# Lipid changes in fibrotic versus mildly diseased regions of tricuspid aortic valves from women

Tricuspid aortic valves removed from women at surgery for severe aortic stenosis were cut into fibrotic and mildly diseased regions, and the two were compared. Fibrosis in the valve follows activation of valve interstitial cells into matrix-producing myofibroblasts. At the same time, plasma lipoproteins are retained and processed in the tissue. Lipids were quantified per milligram of wet tissue with internal standards by reversed-phase LC-MS.

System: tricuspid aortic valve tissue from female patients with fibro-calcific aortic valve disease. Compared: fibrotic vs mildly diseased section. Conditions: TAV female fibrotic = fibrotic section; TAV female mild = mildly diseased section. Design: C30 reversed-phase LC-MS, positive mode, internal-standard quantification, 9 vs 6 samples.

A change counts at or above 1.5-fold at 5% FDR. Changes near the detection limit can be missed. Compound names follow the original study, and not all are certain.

Of 475 compounds tested, 189 were higher and 3 lower in “TAV female fibrotic” than in “TAV female mild”.

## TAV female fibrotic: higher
Cer 18:1;O/26:1: 16x, 9/9 agree; CE 24:4: 16x, 9/9 agree; CE 22:4: 12x, 9/9 agree; CE 24:5: 11x, 9/9 agree; Cer 17:0;O/24:0: 10x, 9/9 agree; Cer 18:0;O/20:0: 9.6x, 9/9 agree; Cer 18:0;O/24:1: 9.5x, 9/9 agree; CE 17:1: 9x, 9/9 agree; SM 54:2;O3: 8.8x, 8/9 agree; CE 18:0: 8.6x, 9/9 agree; Cer 18:0;O/24:0: 8.4x, 9/9 agree; Hex1Cer 32:1;O2: 8.4x, 9/9 agree; SM 52:3;O3: 8.1x, 9/9 agree; LPC 22:4: 8x, 9/9 agree; Cer 19:0;O/24:0: 7.7x, 8/9 agree; Cer 18:0;O/22:0: 7.7x, 8/9 agree; Cer 18:1;O/24:1: 7.6x, 9/9 agree; TG 57:9: 7.5x, 8/9 agree; Cer 18:1;O/24:0: 7.4x, 9/9 agree; SM 32:0;O3: 7.3x, 9/9 agree; Cer 20:0;O/22:0: 7.1x, 8/9 agree; Cer 17:0;O3/24:0: 7x, 9/9 agree; Hex3Cer 32:1;O2: 7x, 9/9 agree; TG 59:7: 7x, 8/9 agree; Hex2Cer 18:2;O2/22:0: 6.9x, 9/9 agree; LPC O-20:0: 6.9x, 8/9 agree; CE 22:5: 6.8x, 8/9 agree; Cer 18:1;O/23:0: 6.8x, 8/9 agree; Cer 18:1;O/22:0: 6.8x, 9/9 agree.
Cer 18:0;O/23:0: 6.7x, 8/9 agree; Hex1Cer 18:1;O2/25:0: 6.5x, 8/9 agree; Hex2Cer 18:2;O2/16:0: 6.5x, 9/9 agree; SM 52:2;O3: 6.5x, 8/9 agree; LPC O-16:0: 6.4x, 8/9 agree; Cer 33:1;O2: 6.4x, 8/9 agree; CE 20:3: 6.4x, 8/9 agree; SM 50:2;O3: 6.3x, 8/9 agree; SM 35:1;O3: 6.2x, 9/9 agree; Cer 17:0;O3/24:1: 6.1x, 9/9 agree; Hex1Cer 33:1;O2: 6.1x, 8/9 agree; LPC 17:1: 6x, 9/9 agree; LPC O-18:0: 5.9x, 8/9 agree; CE 16:1: 5.9x, 8/9 agree; LPC 20:3: 5.9x, 8/9 agree; LPC 20:2: 5.9x, 9/9 agree; SM 34:0;O4: 5.8x, 9/9 agree; Hex1Cer 42:1;O2: 5.8x, 8/9 agree; LPC 18:2: 5.6x, 8/9 agree; LPC P-18:0: 5.6x, 9/9 agree; Cer 18:0;O4/24:0: 5.4x, 9/9 agree; LPC 22:5: 5.4x, 8/9 agree; CE 18:3: 5.3x, 7/9 agree; LPC 18:1: 5.3x, 9/9 agree; CE 20:5: 5.3x, 8/9 agree; SM 44:4;O2: 4.9x, 9/9 agree; Cer 18:1;O/20:0: 4.9x, 8/9 agree; CE 22:6: 4.9x, 8/9 agree; LPC 20:1: 4.8x, 9/9 agree.
Hex1Cer 41:1;O2: 4.8x, 8/9 agree; LPC 20:4: 4.8x, 9/9 agree; LPC 20:0: 4.7x, 9/9 agree; LPC 22:6: 4.7x, 9/9 agree; Cer 44:3;O2: 4.7x, 9/9 agree; Cer 16:1;O2/24:2: 4.7x, 8/9 agree; SM 42:3;O3: 4.7x, 9/9 agree; LPC 18:0: 4.6x, 9/9 agree; GM3 34:2;O2: 4.6x, 9/9 agree; LPC 16:1: 4.5x, 9/9 agree; LPC 24:1: 4.5x, 9/9 agree; Cer 39:1;O2: 4.5x, 8/9 agree; SM 44:3;O2: 4.4x, 9/9 agree; SM 34:3;O2: 4.4x, 9/9 agree; SM 34:2;O2: 4.3x, 9/9 agree; Hex1Cer 18:1;O2/22:0: 4.2x, 9/9 agree; Cer 18:1;O2/26:1: 4.2x, 9/9 agree; Hex1Cer 38:1;O2: 4.2x, 9/9 agree; LPC P-16:0: 4.2x, 9/9 agree; Cer 18:1;O2/20:0: 4.2x, 8/9 agree; Cer 17:1;O2/24:1: 4.2x, 9/9 agree; SM 34:2;O3: 4.2x, 9/9 agree; Cer 18:1;O2/22:0: 4.1x, 7/9 agree; SM 34:1;O3: 4.1x, 9/9 agree; CE 20:4: 4.1x, 8/9 agree; Cer 18:0;O3/24:1: 4.1x, 9/9 agree; LPC 16:0: 4.1x, 9/9 agree; Cer 18:0;O3/22:0: 4x, 9/9 agree; LPE 18:2: 4x, 9/9 agree.
Hex2Cer 18:1;O2/24:0: 3.9x, 8/9 agree; Cer 19:1;O2/22:0: 3.9x, 8/9 agree; SM 32:1;O3: 3.9x, 9/9 agree; Cer 18:2;O2/14:0: 3.9x, 9/9 agree; GM3 36:2;O2: 3.8x, 9/9 agree; LPC 17:0: 3.8x, 9/9 agree; Cer 18:1;O2/25:1: 3.8x, 8/9 agree; Cer 18:1;O2/24:0: 3.7x, 7/9 agree; SM 32:1;O2: 3.7x, 9/9 agree; SM 34:0;O3: 3.6x, 9/9 agree; SM 40:0;O2: 3.6x, 8/9 agree; Cer 34:1;O2: 3.6x, 7/9 agree; Cer 16:1;O2/24:0: 3.6x, 8/9 agree; Cer 18:1;O2/26:0: 3.6x, 8/9 agree; SM 33:1;O3: 3.6x, 9/9 agree; LPE 16:0: 3.6x, 9/9 agree; SM 28:1;O2: 3.5x, 9/9 agree; SM 32:0;O2: 3.5x, 8/9 agree; SM 33:0;O2: 3.5x, 8/9 agree; Cer 16:1;O2/22:0: 3.5x, 8/9 agree; Cer 18:0;O2/20:0: 3.5x, 7/9 agree; Cer 18:1;O2/24:1: 3.4x, 8/9 agree; SM 42:1;O4: 3.4x, 9/9 agree; SM 36:1;O3: 3.4x, 7/9 agree; CE 18:1: 3.4x, 8/9 agree; Cer 18:2;O2/24:1: 3.4x, 9/9 agree; SM 32:2;O2: 3.4x, 9/9 agree; SM 43:3;O2: 3.4x, 9/9 agree; TG 60:9: 3.4x, 8/9 agree.
Hex2Cer 18:1;O2/24:2: 3.3x, 9/9 agree; Cer 18:1;O2/22:2: 3.3x, 9/9 agree; SM 33:1;O2: 3.3x, 8/9 agree; Cer 18:2;O2/24:2: 3.3x, 9/9 agree; Cer 19:1;O2/24:1: 3.3x, 7/9 agree; SM 30:0;O2: 3.3x, 8/9 agree; SM 42:1;O3: 3.3x, 9/9 agree; SM 41:2;O2: 3.3x, 9/9 agree; Cer 16:1;O2/24:1: 3.3x, 9/9 agree; Cer 18:2;O2/22:0: 3.3x, 8/9 agree; SM 36:3;O2: 3.2x, 8/9 agree; CE 16:0: 3.2x, 8/9 agree; LPC 14:0: 3.2x, 9/9 agree; Cer 18:2;O2/24:0: 3.2x, 7/9 agree; SM 33:2;O2: 3.2x, 9/9 agree; SM 41:1;O2: 3.2x, 8/9 agree; Cer 19:1;O2/24:0: 3.2x, 7/9 agree; SM 39:1;O2: 3.1x, 8/9 agree; SM 43:2;O2: 3.1x, 9/9 agree; Cer 18:1;O2/23:0: 3.1x, 8/9 agree; Cer 18:0;O3/23:0: 3.1x, 9/9 agree; LPE 18:0: 3.1x, 9/9 agree; SM 44:2;O2: 3x, 9/9 agree; CE 18:2: 3x, 8/9 agree; Cer 18:2;O2/20:0: 2.9x, 7/9 agree; Hex1Cer 36:1;O2: 2.9x, 7/9 agree; SM 38:0;O2: 2.9x, 7/9 agree; GM3 38:2;O2: 2.9x, 9/9 agree; TG 57:7: 2.9x, 8/9 agree.
Cer 18:0;O/16:0: 2.8x, 8/9 agree; SM 39:2;O2: 2.8x, 9/9 agree; SM 35:0;O2: 2.8x, 8/9 agree; SM 35:2;O2: 2.8x, 8/9 agree; SM 40:2;O2: 2.8x, 9/9 agree; GM3 18:1;O2/16:0: 2.8x, 8/9 agree; SM 42:1;O2: 2.7x, 8/9 agree; LPE P-16:0: 2.6x, 8/9 agree; SM 43:1;O2: 2.6x, 7/9 agree; SM 40:1;O3: 2.6x, 9/9 agree; Cer 18:2;O2/23:0: 2.6x, 8/9 agree; SM 42:3;O2: 2.6x, 9/9 agree; GM3 18:1;O2/18:0: 2.6x, 8/9 agree; Hex2Cer 18:1;O2/16:0: 2.5x, 9/9 agree; LPE P-18:0: 2.5x, 8/9 agree; Hex2Cer 18:1;O2/24:1: 2.5x, 8/9 agree; TG 62:9: 2.5x, 8/9 agree; SM 34:0;O2: 2.5x, 8/9 agree; Cer 18:2;O2/16:0: 2.5x, 7/9 agree; SM 38:2;O2: 2.5x, 8/9 agree; SM 31:1;O2: 2.5x, 8/9 agree; SM 44:1;O2: 2.4x, 8/9 agree; SM 42:2;O3: 2.4x, 9/9 agree; SM 40:1;O2: 2.4x, 8/9 agree; PC 18:0_20:2: 2.4x, 9/9 agree; Hex1Cer 18:1;O2/16:0: 2.3x, 8/9 agree; SM 37:2;O2: 2.2x, 8/9 agree; DG 18:1_20:1: 2.2x, 8/9 agree; SM 37:1;O2: 2.2x, 8/9 agree.
Cer 18:0;O2/23:0: 2.2x, 7/9 agree; PI 17:0_18:2: 2.2x, 9/9 agree; SM 36:2;O3: 2.2x, 7/9 agree; Cholesterol: 2.2x, 7/9 agree; DG 36:2: 2.2x, 8/9 agree; SM 38:1;O2: 2.1x, 8/9 agree; LPE 22:6: 2x, 8/9 agree; DG 36:3: 2x, 8/9 agree; DG 40:6: 1.9x, 8/9 agree; PC O-16:0_18:1: 1.9x, 8/9 agree; SM 42:2;O2: 1.8x, 8/9 agree; PI 16:0_22:6: 1.8x, 9/9 agree; PC 16:1_18:2: 1.7x, 9/9 agree; DG 18:0_22:4: 1.6x, 8/9 agree; PC 20:4_20:4: 1.5x, 9/9 agree.

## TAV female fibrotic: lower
DG 16:0_16:0: 2.6x, 9/9 agree; TG 34:0: 2.3x, 7/9 agree; PE P-20:0_22:6: 2.3x, 8/9 agree.

Most changes are increases. The largest rises are in ceramides annotated with a single-hydroxyl sphingoid base and in long-chain polyunsaturated cholesteryl esters such as CE 22:4 and CE 24:4. Ceramide accumulation fits breakdown of lipoprotein sphingomyelin by sphingomyelinase in the tissue. Fibrotic samples vary considerably in how strongly they show the shift.